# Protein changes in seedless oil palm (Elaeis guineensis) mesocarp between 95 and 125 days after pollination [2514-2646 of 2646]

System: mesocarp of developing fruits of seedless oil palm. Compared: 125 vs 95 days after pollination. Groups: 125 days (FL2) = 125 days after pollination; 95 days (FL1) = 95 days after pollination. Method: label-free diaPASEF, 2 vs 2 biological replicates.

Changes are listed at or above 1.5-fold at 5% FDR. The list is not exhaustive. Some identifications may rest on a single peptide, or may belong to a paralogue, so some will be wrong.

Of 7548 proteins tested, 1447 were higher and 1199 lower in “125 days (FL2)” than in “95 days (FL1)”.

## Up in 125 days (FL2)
- ncbi_105049692, XP_010927736.1 mitochondrial import receptor subunit TOM20; 1.6-fold, 2/2 agree, q=0.04
- ncbi_105051421, XP_010930168.1 plant UBX domain-containing protein 11; 1.6-fold, 2/2 agree, q=0.02
- ncbi_105052268, XP_010931329.1 biogenesis of lysosome-related organelles complex 1 subunit 1; 1.6-fold, 2/2 agree, q=0.04
- ncbi_105051149, XP_010929760.1 alpha-soluble NSF attachment protein; 1.6-fold, 2/2 agree, q=0.003
- ncbi_105032370, XP_029116838.1 WD repeat-containing protein 48 isoform X1; 1.6-fold, 2/2 agree, q=0.02
- ncbi_105049205, XP_010927076.1 ubiquitin carboxyl-terminal hydrolase 2; 1.6-fold, 2/2 agree, q=0.01
- ncbi_105035268, XP_010909082.1 zinc finger protein zpr1 isoform X1; 1.6-fold, 2/2 agree, q=0.02
- ncbi_105048099, XP_010925599.1 ras-related protein RIC2; 1.6-fold, 2/2 agree, q=0.009
- ncbi_105044338, XP_010920495.1 putative receptor protein kinase ZmPK1; 1.6-fold, 2/2 agree, q=0.03
- ncbi_105044207, XP_010920327.1 uncharacterized protein LOC105044207 isoform X1; 1.6-fold, 2/2 agree, q=0.03
- ncbi_105040299, XP_010915070.1 ATP synthase subunit d, mitochondrial; 1.6-fold, 2/2 agree, q=0.005
- ncbi_105043788, XP_010919789.2 phospho-2-dehydro-3-deoxyheptonate aldolase 2, chloroplastic; 1.6-fold, 2/2 agree, q=0.04
- ncbi_105033549, XP_010906714.1 CCR4-NOT transcription complex subunit 3 isoform X1; 1.6-fold, 2/2 agree, q=0.02
- ncbi_105048688, XP_010926394.1 protein WEAK CHLOROPLAST MOVEMENT UNDER BLUE LIGHT 1 isoform X1; 1.6-fold, 2/2 agree, q=0.04
- ncbi_105036181, XP_010910244.1 UDP-D-apiose/UDP-D-xylose synthase 2; 1.6-fold, 2/2 agree, q=0.02
- ncbi_105033238, XP_010906249.1 TIP41-like protein isoform X1; 1.6-fold, 2/2 agree, q=0.05
- ncbi_105060694, XP_010942803.1 glucose-6-phosphate isomerase, cytosolic 1; 1.5-fold, 2/2 agree, q=0.003
- ncbi_105034324, XP_019702514.1 probable ubiquitin-conjugating enzyme E2 16; 1.5-fold, 2/2 agree, q=0.02
- ncbi_105061480, XP_010943832.1 elongation factor Tu, mitochondrial; 1.5-fold, 2/2 agree, q=0.002
- ncbi_105040020, XP_010914695.1 dihydrolipoyl dehydrogenase 1, mitochondrial; 1.5-fold, 2/2 agree, q=0.002
- ncbi_105037942, XP_010911880.1 DDB1- and CUL4-associated factor homolog 1 isoform X1; 1.5-fold, 2/2 agree, q=0.03
- ncbi_105044612, XP_029120900.1 reticulon-4-interacting protein 1, mitochondrial; 1.5-fold, 2/2 agree, q=0.01
- ncbi_105039165, XP_010913506.1 protein PLASTID REDOX INSENSITIVE 2, chloroplastic; 1.5-fold, 2/2 agree, q=0.02
- ncbi_105055608, XP_010935788.1 puromycin-sensitive aminopeptidase isoform X1; 1.5-fold, 2/2 agree, q=0.007
- ncbi_105039250, XP_010913632.1 anthocyanidin 3-O-glucosyltransferase 7; 1.5-fold, 2/2 agree, q=0.03
- ncbi_105060394, XP_010942370.1 obtusifoliol 14-alpha demethylase; 1.5-fold, 2/2 agree, q=0.03
- ncbi_105042581, XP_010918171.1 dynamin-related protein 5A; 1.5-fold, 2/2 agree, q=0.03
- ncbi_105044468, XP_010920685.1 2-oxoglutarate dehydrogenase, mitochondrial; 1.5-fold, 2/2 agree, q=0.002
- ncbi_105053983, XP_010933642.1 coatomer subunit alpha-1; 1.5-fold, 2/2 agree, q=0.008
- ncbi_105041010, XP_019704452.1 LOW QUALITY PROTEIN: uncharacterized protein LOC105041010; 1.5-fold, 2/2 agree, q=0.01
- ncbi_105050103, XP_010928275.1 protein OS-9 homolog; 1.5-fold, 2/2 agree, q=0.008
- ncbi_105034284, XP_010907668.1 LOW QUALITY PROTEIN: probable glutathione peroxidase 2; 1.5-fold, 2/2 agree, q=0.003
- ncbi_105057011, XP_010937739.1 E3 UFM1-protein ligase 1 homolog isoform X1; 1.5-fold, 2/2 agree, q=0.03
- ncbi_105055980, XP_010936330.1 probable mitochondrial-processing peptidase subunit beta, mitochondrial; 1.5-fold, 2/2 agree, q=0.002
- ncbi_105059366, XP_010940942.1 phenylalanine--tRNA ligase alpha subunit, cytoplasmic; 1.5-fold, 2/2 agree, q=0.007
- ncbi_105042097, XP_010917497.1 phosphoglucomutase, cytoplasmic 2; 1.5-fold, 2/2 agree, q=0.002
- ncbi_105061160, XP_010943422.1 uncharacterized protein At1g32220, chloroplastic; 1.5-fold, 2/2 agree, q=0.01
- ncbi_105038153, XP_010912164.1 probable protein phosphatase 2C 11 isoform X1; 1.5-fold, 2/2 agree, q=0.02
- ncbi_105052489, XP_010931615.1 acyl-CoA-binding domain-containing protein 6; 1.5-fold, 2/2 agree, q=0.008
- ncbi_105056456, XP_010936963.1 40S ribosomal protein S3-3; 1.5-fold, 2/2 agree, q=0.03
- ncbi_105048001, XP_010925482.1 T-complex protein 1 subunit gamma; 1.5-fold, 2/2 agree, q=0.01
- ncbi_105034433, XP_010907898.1 uncharacterized protein LOC105034433; 1.5-fold, 2/2 agree, q=0.04
- ncbi_105040530, XP_010915394.1 NADP-dependent malic enzyme; 1.5-fold, 2/2 agree, q=0.03
- ncbi_105051586, XP_010930416.1 microtubule-associated protein TORTIFOLIA1; 1.5-fold, 2/2 agree, q=0.04
- ncbi_105055252, XP_010935325.1 serine/threonine protein phosphatase 2A 57 kDa regulatory subunit B' beta isoform; 1.5-fold, 2/2 agree, q=0.03
- ncbi_105054181, XP_010933932.1 4-hydroxy-tetrahydrodipicolinate synthase, chloroplastic isoform X1; 1.5-fold, 2/2 agree, q=0.009
- ncbi_105035651, XP_010909578.1 amidophosphoribosyltransferase, chloroplastic; 1.5-fold, 2/2 agree, q=0.01
- ncbi_105038359, XP_010912448.1 COP9 signalosome complex subunit 8 isoform X1; 1.5-fold, 2/2 agree, q=0.04
- ncbi_105051691, XP_010930546.1 cleft lip and palate transmembrane protein 1 homolog; 1.5-fold, 2/2 agree, q=0.02
- ncbi_105051477, XP_010930251.1 ER membrane protein complex subunit 10; 1.5-fold, 2/2 agree, q=0.009
- ncbi_105043587, XP_010919469.1 methionine aminopeptidase 1A isoform X1; 1.5-fold, 2/2 agree, q=0.02
- ncbi_105032341, XP_010905074.1 uncharacterized protein LOC105032341 isoform X1; 1.5-fold, 2/2 agree, q=0.009
- ncbi_105033063, XP_010906046.1 ATP-dependent zinc metalloprotease FTSH 5, mitochondrial isoform X1; 1.5-fold, 2/2 agree, q=0.02
- ncbi_105038362, XP_010912456.1 importin subunit beta-1; 1.5-fold, 2/2 agree, q=0.004
- ncbi_105046753, XP_010923749.1 uncharacterized protein At4g15545 isoform X1; 1.5-fold, 2/2 agree, q=0.03
- ncbi_105038429, XP_019704327.1 probable L-ascorbate peroxidase 6, chloroplastic/mitochondrial; 1.5-fold, 2/2 agree, q=0.003
- ncbi_105035707, XP_019702972.1 4-hydroxyphenylpyruvate dioxygenase; 1.5-fold, 2/2 agree, q=0.01
- ncbi_105033055, XP_010906004.1 uncharacterized protein LOC105033055 isoform X1; 1.5-fold, 2/2 agree, q=0.002
- ncbi_105039544, XP_010914027.1 monogalactosyldiacylglycerol synthase 1, chloroplastic isoform X1; 1.5-fold, 2/2 agree, q=0.03
- ncbi_105061424, XP_019701633.1 LOW QUALITY PROTEIN: delta(3,5)-Delta(2,4)-dienoyl-CoA isomerase, peroxisomal; 1.5-fold, 2/2 agree, q=0.006
- ncbi_105055805, XP_010936102.1 beta-adaptin-like protein C; 1.5-fold, 2/2 agree, q=0.01
- ncbi_105059156, XP_010940680.1 monothiol glutaredoxin-S10 isoform X1; 1.5-fold, 2/2 agree, q=0.05
- ncbi_105046452, XP_010923349.1 centrosomal protein of 55 kDa; 1.5-fold, 2/2 agree, q=0.01
- ncbi_105052689, XP_010931898.1 ubiquitin carboxyl-terminal hydrolase 14 isoform X1; 1.5-fold, 2/2 agree, q=0.005
- ncbi_105049571, XP_010927573.1 succinate dehydrogenase [ubiquinone] iron-sulfur subunit 1, mitochondrial; 1.5-fold, 2/2 agree, q=0.006
- ncbi_105053882, XP_010933513.1 pyruvate kinase isozyme G, chloroplastic; 1.5-fold, 2/2 agree, q=0.02
- ncbi_105053807, XP_029123162.1 uncharacterized protein LOC105053807; 1.5-fold, 2/2 agree, q=0.04
- ncbi_105042497, XP_010918040.1 protein TIC110, chloroplastic; 1.5-fold, 2/2 agree, q=0.002
- ncbi_105061192, XP_010943467.1 aconitate hydratase, cytoplasmic; 1.5-fold, 2/2 agree, q=0.003
- ncbi_105060308, XP_010942275.1 serine/threonine-protein phosphatase 2A 65 kDa regulatory subunit A beta isoform; 1.5-fold, 2/2 agree, q=0.01
- ncbi_105032029, XP_010904662.1 uncharacterized oxidoreductase At1g06690, chloroplastic isoform X1; 1.5-fold, 2/2 agree, q=0.002
- ncbi_105045720, XP_010922391.1 2-oxoglutarate dehydrogenase, mitochondrial; 1.5-fold, 2/2 agree, q=0.003
- ncbi_105057021, XP_010937753.1 uncharacterized protein LOC105057021 isoform X1; 1.5-fold, 2/2 agree, q=0.01
- ncbi_105058875, XP_010940236.1 callose synthase 3; 1.5-fold, 2/2 agree, q=0.01
- ncbi_105032884, XP_010905778.1 serine protease SPPA, chloroplastic isoform X1; 1.5-fold, 2/2 agree, q=0.03
- ncbi_105050523, XP_010928890.1 protein FLUORESCENT IN BLUE LIGHT, chloroplastic isoform X1; 1.5-fold, 2/2 agree, q=0.03
- ncbi_105033902, XP_010907175.1 probable LL-diaminopimelate aminotransferase, chloroplastic isoform X1; 1.5-fold, 2/2 agree, q=0.004
- ncbi_105038511, XP_019704258.1 serine/arginine-rich splicing factor SR45; 1.5-fold, 2/2 agree, q=0.05
- ncbi_105044009, XP_010920077.1 uncharacterized protein LOC105044009; 1.5-fold, 2/2 agree, q=0.01
- ncbi_105056568, XP_010937148.1 myosin-17 isoform X1; 1.5-fold, 2/2 agree, q=0.04
- ncbi_105057102, XP_010937859.1 arginine--tRNA ligase, cytoplasmic isoform X1; 1.5-fold, 2/2 agree, q=0.004
- ncbi_105045726, XP_010922398.1 diaminopimelate epimerase, chloroplastic; 1.5-fold, 2/2 agree, q=0.01
- ncbi_105038581, XP_010912732.1 probable phosphoribosylformylglycinamidine synthase, chloroplastic/mitochondrial; 1.5-fold, 2/2 agree, q=0.04
- ncbi_105039813, XP_010914393.1 phenylalanine--tRNA ligase, chloroplastic/mitochondrial isoform X1; 1.5-fold, 2/2 agree, q=0.04
- ncbi_105036465, XP_010910532.1 probable amidase At4g34880; 1.5-fold, 2/2 agree, q=0.03
- ncbi_105048409, XP_010926005.1 uncharacterized protein LOC105048409 isoform X1; 1.5-fold, 2/2 agree, q=0.01
- ncbi_105058973, XP_010940370.1 cytochrome c1-2, heme protein, mitochondrial; 1.5-fold, 2/2 agree, q=0.03
- ncbi_105038463, XP_010912607.1 N-terminal acetyltransferase A complex auxiliary subunit NAA15; 1.5-fold, 2/2 agree, q=0.01
- ncbi_105045870, XP_019709722.1 glucan endo-1,3-beta-glucosidase 14 isoform X1; 1.5-fold, 2/2 agree, q=0.04
- ncbi_105043956, XP_010919989.1 TOM1-like protein 1; 1.5-fold, 2/2 agree, q=0.003
- ncbi_105058778, XP_010940120.1 bifunctional phosphatase IMPL2, chloroplastic isoform X1; 1.5-fold, 2/2 agree, q=0.003
- ncbi_105034803, XP_010908397.1 ubiquitin thioesterase otubain-like; 1.5-fold, 2/2 agree, q=0.009
- ncbi_105037903, XP_010911835.1 protein KTI12 homolog; 1.5-fold, 2/2 agree, q=0.04
- ncbi_105038372, XP_010912465.1 protein RALF-like 34; 1.5-fold, 2/2 agree, q=0.01
- ncbi_105047661, XP_010924995.1 WD-40 repeat-containing protein MSI4; 1.5-fold, 2/2 agree, q=0.003
- ncbi_105056541, XP_010937063.1 vacuolar protein sorting-associated protein 29; 1.5-fold, 2/2 agree, q=0.02
- ncbi_105055472, XP_010935596.1 pyruvate kinase, cytosolic isozyme; 1.5-fold, 2/2 agree, q=0.004
- ncbi_105054405, XP_010934233.1 probable aldehyde dehydrogenase isoform X1; 1.5-fold, 2/2 agree, q=0.02
- ncbi_105040722, XP_029119091.1 putative anthocyanidin reductase isoform X1; 1.5-fold, 2/2 agree, q=0.04
- ncbi_105033839, XP_010907081.1 vacuolar protein sorting-associated protein 53 A; 1.5-fold, 2/2 agree, q=0.02
- ncbi_105059450, XP_010941046.1 transketolase, chloroplastic; 1.5-fold, 2/2 agree, q=0.006
- ncbi_105052168, XP_010931190.1 delta-1-pyrroline-5-carboxylate synthase isoform X1; 1.5-fold, 2/2 agree, q=0.01
- ncbi_105035506, XP_010909381.1 uncharacterized protein LOC105035506; 1.5-fold, 2/2 agree, q=0.02
- ncbi_105053830, XP_010933436.1 binding partner of ACD11 1; 1.5-fold, 2/2 agree, q=0.03
- ncbi_105032400, XP_010905146.1 glycine-rich RNA-binding protein 2, mitochondrial; 1.5-fold, 2/2 agree, q=0.01
- ncbi_105049828, XP_010927891.1 hydroxyacylglutathione hydrolase 2, mitochondrial; 1.5-fold, 2/2 agree, q=0.01
- ncbi_105033934, XP_010907221.1 probable methionine--tRNA ligase; 1.5-fold, 2/2 agree, q=0.004

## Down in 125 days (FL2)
- ncbi_105049057, XP_010926894.1 protein PAT1 homolog 1; 1.5-fold, 2/2 agree, q=0.02
- ncbi_105045011, XP_010921464.1 uncharacterized protein LOC105045011; 1.5-fold, 2/2 agree, q=0.01
- ncbi_105056327, XP_010936789.1 phosphoribosylglycinamide formyltransferase, chloroplastic; 1.5-fold, 2/2 agree, q=0.02
- ncbi_105046736, XP_010923727.1 uncharacterized protein LOC105046736 isoform X1; 1.5-fold, 2/2 agree, q=0.01
- ncbi_105055573, XP_010935724.1 pumilio homolog 1; 1.5-fold, 2/2 agree, q=0.03
- ncbi_105036475, XP_019703188.1 beta-glucosidase 13-like; 1.5-fold, 2/2 agree, q=0.04
- ncbi_105039156, XP_010913500.1 uncharacterized protein LOC105039156; 1.5-fold, 2/2 agree, q=0.05
- ncbi_105039311, XP_010913723.1 60S ribosomal protein L7-2; 1.5-fold, 2/2 agree, q=0.002
- ncbi_105053914, XP_019709050.1 polyadenylate-binding protein 2 isoform X1; 1.5-fold, 2/2 agree, q=0.01
- ncbi_105047490, XP_010924730.1 uncharacterized protein LOC105047490; 1.5-fold, 2/2 agree, q=0.01
- ncbi_105034384, XP_010907826.1 40S ribosomal protein S4-3; 1.5-fold, 2/2 agree, q=0.003
- ncbi_105053704, XP_010933261.1 eukaryotic translation initiation factor 3 subunit J isoform X1; 1.5-fold, 2/2 agree, q=0.004
- ncbi_109505105, XP_019702647.1 cytochrome b-c1 complex subunit 8; 1.5-fold, 2/2 agree, q=0.005
- ncbi_105055108, XP_010935127.1 uncharacterized protein LOC105055108; 1.5-fold, 2/2 agree, q=0.04
- ncbi_105048845, XP_010926622.1 uncharacterized protein LOC105048845; 1.5-fold, 2/2 agree, q=0.004
- ncbi_105050127, XP_010928322.1 protein SMG7; 1.5-fold, 2/2 agree, q=0.03
- ncbi_105056718, XP_010937328.1 probable lipoxygenase 6; 1.5-fold, 2/2 agree, q=0.04
- ncbi_105047611, XP_010924910.1 30S ribosomal protein S6 alpha, chloroplastic; 1.5-fold, 2/2 agree, q=0.004
- ncbi_105034082, XP_010907407.1 metal tolerance protein 1; 1.5-fold, 2/2 agree, q=0.04
- ncbi_105042890, XP_010918555.1 probable phospholipid hydroperoxide glutathione peroxidase; 1.5-fold, 2/2 agree, q=0.002
- ncbi_105057809, XP_010938815.1 eukaryotic translation initiation factor 5A; 1.5-fold, 2/2 agree, q=0.002
- ncbi_105057481, XP_010938405.1 sm-like protein LSM4; 1.5-fold, 2/2 agree, q=0.02
- ncbi_105057651, XP_010938624.1 protein DELETION OF SUV3 SUPPRESSOR 1(I); 1.5-fold, 2/2 agree, q=0.008
- ncbi_105060859, XP_010943011.1 tuliposide A-converting enzyme 2, chloroplastic-like; 1.5-fold, 2/2 agree, q=0.007
- ncbi_105055619, XP_010935811.2 protein BTR1; 1.5-fold, 2/2 agree, q=0.01
- ncbi_105051320, XP_010910627.2 CBBY-like protein; 1.5-fold, 2/2 agree, q=0.006